## Homo sapiens TMPRSS4 (Transmembrane protease serine 4)

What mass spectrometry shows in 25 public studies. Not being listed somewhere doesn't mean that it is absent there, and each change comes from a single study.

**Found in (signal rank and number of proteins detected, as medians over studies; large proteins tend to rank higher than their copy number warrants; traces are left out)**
bronchial epithelial cells [rank 1300 of 3700 (1 study)]
bile duct [rank 2600 of 4600 (1 study)]
enteroids [rank 3300 of 6300 (1 study)]
intestinal epithelial cell monolayers [rank 3200 of 5500 (1 study)]
jejunal enteroids [rank 3700 of 6700 (1 study)]
organotypic epidermis [rank 3800 of 6700 (1 study)]
HT-29 cells [rank 4700 of 9400 (2 studies)]
intestinal organoid monolayers (Homo sapiens with microbial community) [rank 3900 of 6300 (1 study)]
patient-derived tumoroids [rank 4000 of 6600 (1 study)]
SW1463 cells [rank 4600 of 8600 (1 study)]
liver metastasis [rank 4100 of 7000 (1 study)]
HUVEC [rank 4200 of 6500 (1 study)]
colon organoids [rank 4600 of 7500 (1 study)]
colorectal tumor [rank 5500 of 10000 (1 study)]
LS180 cells [rank 7100 of 11000 (1 study)]
MDA-MB-468 cells [rank 7300 of 11000 (1 study)]

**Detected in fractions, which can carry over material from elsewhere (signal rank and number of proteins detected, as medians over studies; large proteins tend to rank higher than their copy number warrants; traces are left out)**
HaCaT cells, cell surface [rank 120 of 1100 (1 study)]
pancreatic cancer cell lines, cell surface [rank 970 of 3600 (1 study)]

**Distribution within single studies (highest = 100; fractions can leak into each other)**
pancreas cancer cell lines 100, esophagus cancer cell lines 54, large intestine cancer cell lines 52, stomach cancer cell lines 27, down to pleura cancer cell lines 7
HCC70 cells 100, HCC1954 cells 37, HCC1937 cells 34, MCF7 cells 24, down to HCC1569 cells 20

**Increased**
squamous cell carcinoma vs adenocarcinoma, in early-stage non-small cell lung cancer tumours: 1.4x (n=32)
5 uM brequinar (24 h) vs DMSO, in human PaTu-8902 pancreatic cancer cells: 1.3x (n=3)
500 nM brequinar (7 days) vs DMSO, in human PaTu-8902 pancreatic cancer cells: 1.9x (n=3)
5 uM brequinar (7 days) vs DMSO, in human PaTu-8902 pancreatic cancer cells: 1.3x (n=3)

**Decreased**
SARS-CoV-2 infection (24 h) vs mock, in human Calu-3 cells: 1.3x (n=3)
ancestral SARS-CoV-2 (3 days) vs not infected, in human Calu-3 lung adenocarcinoma cells: 1.3x (n=3)
alpha variant SARS-CoV-2 (3 days) vs not infected, in human Calu-3 lung adenocarcinoma cells: 1.6x (n=3)
apical-out suspension culture vs Matrigel culture, both in differentiation medium for 6 days, in human jejunal enteroids derived from adult stem cells: 4.2x (n=4)
large cell carcinoma vs adenocarcinoma, in early-stage non-small cell lung cancer tumours: 1.4x (n=22)

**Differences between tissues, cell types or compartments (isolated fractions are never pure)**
exomeres vs extracellular vesicle pellet, 2D culture, in conditioned medium of human DiFi colorectal cancer cells: quantified only in EV pellet 2D (n=3)
supermeres vs extracellular vesicle pellet, 2D culture, in conditioned medium of human DiFi colorectal cancer cells: quantified only in EV pellet 2D (n=3)
heavy EVs vs small EVs, in conditioned medium of human DiFi colorectal cancer cells grown in a 3D hollow-fiber bioreactor: 7.4x lower (n=4)
non-vesicular fraction vs small EVs, in conditioned medium of human DiFi colorectal cancer cells grown in a 3D hollow-fiber bioreactor: quantified only in Small EVs (n=4)
ductal organoids vs exocrine tissue, in Homo sapiens: quantified only in Ductal organoids (n=2)